Macaca mulatta UQCRQ Cytochrome b-c1 complex subunit 8 [F6RLW7]

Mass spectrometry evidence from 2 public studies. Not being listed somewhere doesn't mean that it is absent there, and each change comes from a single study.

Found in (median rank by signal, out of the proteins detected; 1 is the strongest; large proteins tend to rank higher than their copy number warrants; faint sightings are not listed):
• heart — rank 75 of 3300 (1 study)
• supramarginal gyrus — rank 220 of 6200 (1 study)
• frontal pole — rank 230 of 6000 (1 study)
• hippocampus — rank 230 of 5800 (1 study)
• dorsolateral prefrontal cortex — rank 100 of 1100 (1 study)
• adrenal gland — rank 270 of 7100 (1 study)
• superior temporal gyrus — rank 260 of 6000 (1 study)
• kidney — rank 280 of 5900 (1 study)
• hypothalamus — rank 310 of 6100 (1 study)
• skeletal muscle — rank 180 of 2000 (1 study)
• thymus — rank 370 of 6800 (1 study)
• primary visual cortex — rank 170 of 1200 (1 study)
• duodenum — rank 390 of 5900 (1 study)
• ileocecum — rank 420 of 5300 (1 study)
• cecum — rank 480 of 6500 (1 study)
• stomach — rank 490 of 6600 (1 study)
• liver — rank 420 of 4900 (1 study)
• pancreas — rank 460 of 5300 (1 study)
• spleen — rank 610 of 6400 (1 study)
• ovary — rank 580 of 4400 (1 study)
• pituitary gland — rank 750 of 7200 (1 study)
• entorhinal cortex — rank 320 of 1300 (1 study)
• fallopian tube — rank 720 of 6400 (1 study)
• femoral artery — rank 580 of 3500 (1 study)
• skin of back — rank 770 of 5300 (1 study)
• thyroid gland — rank 840 of 5000 (1 study)
• carotid artery — rank 910 of 4500 (1 study)
• femoral vein — rank 790 of 3300 (1 study)
• aortic arch — rank 1000 of 4800 (1 study)
• lung — rank 1200 of 6200 (1 study)
• facial skin — rank 1100 of 3400 (1 study)
• uterus — rank 1700 of 4800 (1 study)